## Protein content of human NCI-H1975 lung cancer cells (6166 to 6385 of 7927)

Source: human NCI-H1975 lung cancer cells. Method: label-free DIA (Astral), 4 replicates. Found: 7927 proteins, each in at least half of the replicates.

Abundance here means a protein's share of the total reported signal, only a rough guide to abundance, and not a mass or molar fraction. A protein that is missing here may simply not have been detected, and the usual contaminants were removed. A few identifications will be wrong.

gene_name	accession	protein	share (ppm)	detected_in
ABHD6	Q9BV23	Monoacylglycerol lipase ABHD6	4.6	4/4
RAP1GAP	P47736	Rap1 GTPase-activating protein 1	4.6	4/4
SETD1A	O15047	Histone-lysine N-methyltransferase SETD1A	4.6	4/4
SERINC3	Q13530	Serine incorporator 3	4.6	4/4
CDKN2C	P42773	Cyclin-dependent kinase 4 inhibitor C	4.5	4/4
GALNT3	Q14435	Polypeptide N-acetylgalactosaminyltransferase 3	4.5	4/4
PMS2	P54278	Mismatch repair endonuclease PMS2	4.5	4/4
ORC1	Q13415	Origin recognition complex subunit 1	4.5	4/4
ZNF574	Q6ZN55	Zinc finger protein 574	4.5	4/4
ALDH5A1	P51649	Succinate-semialdehyde dehydrogenase, mitochondrial	4.5	4/4
WDR7	Q9Y4E6	WD repeat-containing protein 7	4.5	4/4
DPYSL4	O14531	Dihydropyrimidinase-related protein 4	4.5	4/4
ZBTB9	Q96C00	Zinc finger and BTB domain-containing protein 9	4.5	4/4
YBEY	P58557	Endoribonuclease YbeY	4.5	4/4
DGKA	P23743	Diacylglycerol kinase alpha	4.5	4/4
ZC3H8	Q8N5P1	Zinc finger CCCH domain-containing protein 8	4.5	4/4
DAPK1	P53355	Death-associated protein kinase 1	4.5	4/4
RASA3	Q14644	Ras GTPase-activating protein 3	4.5	4/4
NABP2	Q9BQ15	SOSS complex subunit B1	4.5	4/4
SLC37A4	O43826	Glucose-6-phosphate exchanger SLC37A4	4.5	4/4
ALKBH4	Q9NXW9	Alpha-ketoglutarate-dependent dioxygenase alkB homolog 4	4.5	4/4
ZNHIT6	Q9NWK9	Box C/D snoRNA protein 1	4.5	4/4
NUFIP1	Q9UHK0	FMR1-interacting protein NUFIP1	4.5	4/4
TRIM2	Q9C040	Tripartite motif-containing protein 2	4.5	4/4
HJURP	Q8NCD3	Holliday junction recognition protein	4.5	4/4
TNFAIP3	P21580	Tumor necrosis factor alpha-induced protein 3	4.5	2/4
VPS8	Q8N3P4	Vacuolar protein sorting-associated protein 8 homolog	4.5	4/4
WWC2	Q6AWC2	Protein WWC2	4.5	4/4
CRTC1	Q6UUV9	CREB-regulated transcription coactivator 1	4.5	4/4
CDK5RAP2	Q96SN8	CDK5 regulatory subunit-associated protein 2	4.5	4/4
CYTH3	O43739	Cytohesin-3	4.5	3/4
AKTIP	Q9H8T0	AKT-interacting protein	4.5	4/4
CENPU	Q71F23	Centromere protein U	4.5	4/4
UBR3	Q6ZT12	E3 ubiquitin-protein ligase UBR3	4.5	4/4
TPST1	O60507	Protein-tyrosine sulfotransferase 1	4.4	4/4
SNX14	Q9Y5W7	Sorting nexin-14	4.4	4/4
CEP135	Q66GS9	Centrosomal protein of 135 kDa	4.4	4/4
ATG4A	Q8WYN0	Cysteine protease ATG4A	4.4	3/4
TRAM2	Q15035	Translocating chain-associated membrane protein 2	4.4	4/4
ATP11B	Q9Y2G3	Phospholipid-transporting ATPase IF	4.4	4/4
KCTD20	Q7Z5Y7	BTB/POZ domain-containing protein KCTD20	4.4	4/4
PKD2	Q13563	Polycystin-2	4.4	4/4
PMS1	P54277	PMS1 protein homolog 1	4.4	4/4
ACTG2/ACTA2	P63267	Actin, gamma-enteric smooth muscle	4.4	4/4
NCS1	P62166	Neuronal calcium sensor 1	4.4	4/4
FER	P16591	Tyrosine-protein kinase Fer	4.4	4/4
NKIRAS2	Q9NYR9	NF-kappa-B inhibitor-interacting Ras-like protein 2	4.4	4/4
SPICE1	Q8N0Z3	Spindle and centriole-associated protein 1	4.4	4/4
FBXO41	Q8TF61	F-box only protein 41	4.4	3/4
GMEB2	Q9UKD1	Glucocorticoid modulatory element-binding protein 2	4.4	4/4
FAT1	Q14517	Protocadherin Fat 1	4.4	4/4
C9orf50	Q5SZB4	Uncharacterized protein C9orf50	4.4	3/4
APBB2	Q92870	Amyloid beta precursor protein binding family B member 2	4.4	4/4
MAP1A	P78559	Microtubule-associated protein 1A	4.4	4/4
POMT1	Q9Y6A1	Protein O-mannosyl-transferase 1	4.4	4/4
NAF1	Q96HR8	H/ACA ribonucleoprotein complex non-core subunit NAF1	4.4	4/4
TBC1D17	Q9HA65	TBC1 domain family member 17	4.4	4/4
ANKRD40	Q6AI12	Ankyrin repeat domain-containing protein 40	4.4	4/4
B4GALT4	O60513	Beta-1,4-galactosyltransferase 4	4.4	4/4
ATP9A	O75110	Probable phospholipid-transporting ATPase IIA	4.4	4/4
CYSTM1	Q9H1C7	Cysteine-rich and transmembrane domain-containing protein 1	4.4	4/4
B4GALT5	O43286	Beta-1,4-galactosyltransferase 5	4.4	4/4
SPTBN2	O15020	Spectrin beta chain, non-erythrocytic 2	4.4	4/4
CCNT2	O60583	Cyclin-T2	4.4	4/4
ZFYVE27	Q5T4F4	Protrudin	4.4	4/4
MTIF3	Q9H2K0	Translation initiation factor IF-3, mitochondrial	4.4	4/4
PDCD2	Q16342	Programmed cell death protein 2	4.3	4/4
PRAG1	Q86YV5	Inactive tyrosine-protein kinase PRAG1	4.3	4/4
SPATA33	Q96N06	Spermatogenesis-associated protein 33	4.3	4/4
CHCHD7	Q9BUK0	Coiled-coil-helix-coiled-coil-helix domain-containing protein 7	4.3	4/4
FBXL15	Q9H469	F-box/LRR-repeat protein 15	4.3	4/4
TUBGCP5	Q96RT8	Gamma-tubulin complex component 5	4.3	4/4
SLC35B3	Q9H1N7	Adenosine 3'-phospho 5'-phosphosulfate transporter 2	4.3	3/4
SP110	Q9HB58	Sp110 nuclear body protein	4.3	4/4
MTF2	Q9Y483	Metal-response element-binding transcription factor 2	4.3	4/4
PEX13	Q92968	Peroxisomal membrane protein PEX13	4.3	4/4
TMEM50A	O95807	Transmembrane protein 50A	4.3	4/4
FBXL3	Q9UKT7	F-box/LRR-repeat protein 3	4.3	3/4
ZNF562	Q6V9R5	Zinc finger protein 562	4.3	4/4
CCP110	O43303	Centriolar coiled-coil protein of 110 kDa	4.3	4/4
RABIF	P47224	Guanine nucleotide exchange factor MSS4	4.3	3/4
BEND3	Q5T5X7	BEN domain-containing protein 3	4.3	4/4
REPS2	Q8NFH8	RalBP1-associated Eps domain-containing protein 2	4.3	4/4
IMPACT	Q9P2X3	Protein IMPACT	4.3	4/4
ZMYM1	Q5SVZ6	Zinc finger MYM-type protein 1	4.3	4/4
TAF5L	O75529	TAF5-like RNA polymerase II p300/CBP-associated factor-associated factor 65 kDa subunit 5L	4.3	4/4
CDC7	O00311	Cell division cycle 7-related protein kinase	4.3	4/4
CEP128	Q6ZU80	Centrosomal protein of 128 kDa	4.3	4/4
ARSB	P15848	Arylsulfatase B	4.3	4/4
TBC1D2B	Q9UPU7	TBC1 domain family member 2B	4.3	4/4
IREB2	P48200	Iron-responsive element-binding protein 2	4.3	4/4
SAMD4A	Q9UPU9	Protein Smaug homolog 1	4.3	4/4
VMA22	Q96NT0	Vacuolar ATPase assembly protein VMA22	4.3	4/4
ZNF740	Q8NDX6	Zinc finger protein 740	4.3	4/4
PRMT9	Q6P2P2	Protein arginine N-methyltransferase 9	4.3	4/4
TPST2	O60704	Protein-tyrosine sulfotransferase 2	4.3	4/4
ATP11A	P98196	Phospholipid-transporting ATPase IH	4.3	4/4
INO80	Q9ULG1	Chromatin-remodeling ATPase INO80	4.3	4/4
NCBP2	P52298	Nuclear cap-binding protein subunit 2	4.2	4/4
CLK2	P49760	Dual specificity protein kinase CLK2	4.2	4/4
TINF2	Q9BSI4	TERF1-interacting nuclear factor 2	4.2	4/4
ALG10/ALG10B	Q5BKT4	Dol-P-Glc:Glc(2)Man(9)GlcNAc(2)-PP-Dol alpha-1,2-glucosyltransferase	4.2	4/4
EXTL2	Q9UBQ6	Exostosin-like 2	4.2	4/4
RNF10	Q8N5U6	E3 ubiquitin-protein ligase RNF10	4.2	4/4
DTL	Q9NZJ0	Denticleless protein homolog	4.2	4/4
KIF3C	O14782	Kinesin-like protein KIF3C	4.2	4/4
TNRC6B	Q9UPQ9	Trinucleotide repeat-containing gene 6B protein	4.2	4/4
JADE3	Q92613	Protein Jade-3	4.2	4/4
GRK6	P43250	G protein-coupled receptor kinase 6	4.2	4/4
CROT	Q9UKG9	Peroxisomal carnitine O-octanoyltransferase	4.2	4/4
TMEM181	Q9P2C4	Transmembrane protein 181	4.2	4/4
CEP192	Q8TEP8	Centrosomal protein of 192 kDa	4.2	4/4
DCAF15	Q66K64	DDB1- and CUL4-associated factor 15	4.2	4/4
GSTM4	Q03013	Glutathione S-transferase Mu 4	4.2	4/4
MAN1A1	P33908	Mannosyl-oligosaccharide 1,2-alpha-mannosidase IA	4.2	4/4
ATN1	P54259	Atrophin-1	4.2	4/4
COL13A1	Q5TAT6	Collagen alpha-1(XIII) chain	4.2	4/4
RNF135	Q8IUD6	E3 ubiquitin-protein ligase RNF135	4.2	3/4
ACTR6	Q9GZN1	Actin-related protein 6	4.1	4/4
NKAPD1	Q6ZUT1	Uncharacterized protein NKAPD1	4.1	4/4
ARFRP1	Q13795	ADP-ribosylation factor-related protein 1	4.1	4/4
NBEAL1	Q6ZS30	Neurobeachin-like protein 1	4.1	4/4
ANKRD11	Q6UB99	Ankyrin repeat domain-containing protein 11	4.1	4/4
MST1R	Q04912	Macrophage-stimulating protein receptor	4.1	4/4
TATDN3	Q17R31	Deoxyribonuclease TATDN3	4.1	4/4
CALCOCO1	Q9P1Z2	Calcium-binding and coiled-coil domain-containing protein 1	4.1	4/4
C2CD2L	O14523	Phospholipid transfer protein C2CD2L	4.1	4/4
TDRD3	Q9H7E2	Tudor domain-containing protein 3	4.1	4/4
ANKRD26	Q9UPS8	Ankyrin repeat domain-containing protein 26	4.1	4/4
ATXN1L	P0C7T5	Ataxin-1-like	4.1	4/4
NQO1	P15559	NAD(P)H dehydrogenase [quinone] 1	4.1	3/4
TIMM8A	O60220	Mitochondrial import inner membrane translocase subunit Tim8 A	4.1	4/4
PNPLA2	Q96AD5	Patatin-like phospholipase domain-containing protein 2	4.1	4/4
RNF31	Q96EP0	E3 ubiquitin-protein ligase RNF31	4.1	4/4
DVL3	Q92997	Segment polarity protein dishevelled homolog DVL-3	4.1	4/4
LRIF1	Q5T3J3	Ligand-dependent nuclear receptor-interacting factor 1	4.1	4/4
TEX2	Q8IWB9	Testis-expressed protein 2	4.1	4/4
GRM1	Q13255	Metabotropic glutamate receptor 1	4.1	2/4
ZDHHC3	Q9NYG2	Palmitoyltransferase ZDHHC3	4.1	4/4
FBXO11	Q86XK2	F-box only protein 11	4.1	4/4
BACH1	O14867	Transcription regulator protein BACH1	4.1	4/4
TOR3A	Q9H497	Torsin-3A	4.1	4/4
TBC1D9	Q6ZT07	TBC1 domain family member 9	4.1	4/4
QPRT	Q15274	Nicotinate-nucleotide pyrophosphorylase [carboxylating]	4.1	4/4
FIG4	Q92562	Polyphosphoinositide phosphatase	4	4/4
NOTCH2	Q04721	Neurogenic locus notch homolog protein 2	4	4/4
HELZ	P42694	Probable helicase with zinc finger domain	4	4/4
C15orf39	Q6ZRI6	Uncharacterized protein C15orf39	4	4/4
KIFC3	Q9BVG8	Kinesin-like protein KIFC3	4	4/4
DCAF5	Q96JK2	DDB1- and CUL4-associated factor 5	4	4/4
C6orf89	Q6UWU4	Bombesin receptor-activated protein C6orf89	4	4/4
TMEM134	Q9H6X4	Transmembrane protein 134	4	2/4
CHD9	Q3L8U1	Chromodomain-helicase-DNA-binding protein 9	4	4/4
FRMD6	Q96NE9	FERM domain-containing protein 6	4	4/4
SDC4	P31431	Syndecan-4	4	4/4
CD99	P14209	CD99 antigen	4	4/4
PPP3CC	P48454	Serine/threonine-protein phosphatase 2B catalytic subunit gamma isoform	4	4/4
CHCHD5	Q9BSY4	Coiled-coil-helix-coiled-coil-helix domain-containing protein 5	4	4/4
MTFR2	Q6P444	Mitochondrial fission regulator 2	4	4/4
OSMR	Q99650	Oncostatin-M-specific receptor subunit beta	4	4/4
TGFBR1	P36897	TGF-beta receptor type-1	4	4/4
PLD2	O14939	Phospholipase D2	4	4/4
TUBE1	Q9UJT0	Tubulin epsilon chain	4	4/4
POU2F1	P14859	POU domain, class 2, transcription factor 1	4	4/4
PAM	P19021	Peptidyl-glycine alpha-amidating monooxygenase	4	4/4
CDK3	Q00526	Cyclin-dependent kinase 3	4	2/4
ARL5B	Q96KC2	ADP-ribosylation factor-like protein 5B	4	4/4
TTC5	Q8N0Z6	Tetratricopeptide repeat protein 5	4	4/4
MKNK1	Q9BUB5	MAP kinase-interacting serine/threonine-protein kinase 1	4	4/4
ZNF446	Q9NWS9	Zinc finger protein 446	4	3/4
ZER1	Q7Z7L7	Protein zer-1 homolog	4	4/4
SUV39H1	O43463	Histone-lysine N-methyltransferase SUV39H1	4	4/4
DXO	O77932	Decapping and exoribonuclease protein	4	4/4
RC3H2	Q9HBD1	Roquin-2	4	4/4
RASSF1	Q9NS23	Ras association domain-containing protein 1	4	4/4
PEDS1	A5PLL7	Plasmanylethanolamine desaturase 1	4	4/4
NAT1	P18440	Arylamine N-acetyltransferase 1	4	3/4
SLC25A25	Q6KCM7	Mitochondrial adenyl nucleotide antiporter SLC25A25	4	4/4
NUBPL	Q8TB37	Iron-sulfur cluster transfer protein NUBPL	4	4/4
SH2D3A	Q9BRG2	SH2 domain-containing protein 3A	4	4/4
KDM4A	O75164	Lysine-specific demethylase 4A	4	4/4
STK11	Q15831	Serine/threonine-protein kinase STK11	3.9	4/4
MND1	Q9BWT6	Meiotic nuclear division protein 1 homolog	3.9	4/4
TBC1D20	Q96BZ9	TBC1 domain family member 20	3.9	4/4
TMEM14C	Q9P0S9	Transmembrane protein 14C	3.9	4/4
FKBP7	Q9Y680	Peptidyl-prolyl cis-trans isomerase FKBP7	3.9	4/4
CGN	Q9P2M7	Cingulin	3.9	4/4
ZDHHC6	Q9H6R6	Palmitoyltransferase ZDHHC6	3.9	4/4
DDHD2	O94830	Triacylglycerol hydrolase DDHD2	3.9	4/4
FN3K	Q9H479	Fructosamine-3-kinase	3.9	4/4
CASKIN2	Q8WXE0	Caskin-2	3.9	4/4
ETS1	P14921	Protein C-ets-1	3.9	3/4
FAM76B	Q5HYJ3	Protein FAM76B	3.9	4/4
MGST3	O14880	Glutathione S-transferase 3, mitochondrial	3.9	4/4
DROSHA	Q9NRR4	Ribonuclease 3	3.9	4/4
MIS18BP1	Q6P0N0	Mis18-binding protein 1	3.9	4/4
USP6NL	Q92738	USP6 N-terminal-like protein	3.9	4/4
CCDC91	Q7Z6B0	Coiled-coil domain-containing protein 91	3.9	4/4
CSPG4	Q6UVK1	Chondroitin sulfate proteoglycan 4	3.9	4/4
CCHCR1	Q8TD31	Coiled-coil alpha-helical rod protein 1	3.9	2/4
FANCA	O15360	Fanconi anemia group A protein	3.9	4/4
TEC	P42680	Tyrosine-protein kinase Tec	3.9	4/4
PRKD1	Q15139	Serine/threonine-protein kinase D1	3.9	4/4
POLG2	Q9UHN1	DNA polymerase subunit gamma-2	3.9	4/4
KDM1B	Q8NB78	Lysine-specific histone demethylase 2	3.9	4/4
RASSF8	Q8NHQ8	Ras association domain-containing protein 8	3.9	4/4
CDKN1B	P46527	Cyclin-dependent kinase inhibitor 1B	3.9	4/4
ZKSCAN8	Q15776	Zinc finger protein with KRAB and SCAN domains 8	3.9	4/4
RNF41	Q9H4P4	E3 ubiquitin-protein ligase NRDP1	3.9	4/4
ATAD5	Q96QE3	ATPase family AAA domain-containing protein 5	3.9	4/4
ACAD11	Q709F0	Acyl-CoA dehydrogenase family member 11	3.9	3/4
FBXO4	Q9UKT5	F-box only protein 4	3.8	4/4
SLC30A6	Q6NXT4	Zinc transporter 6	3.8	4/4
RREB1	Q92766	Ras-responsive element-binding protein 1	3.8	4/4
INTS15	Q96N11	Integrator complex subunit 15	3.8	4/4
ORMDL2	Q53FV1	ORM1-like protein 2	3.8	2/4
ITPK1	Q13572	Inositol-tetrakisphosphate 1-kinase	3.8	4/4
PPP1R13B	Q96KQ4	Apoptosis-stimulating of p53 protein 1	3.8	4/4
IFT140	Q96RY7	Intraflagellar transport protein 140 homolog	3.8	4/4
NSMCE1	Q8WV22	Non-structural maintenance of chromosomes element 1 homolog	3.8	4/4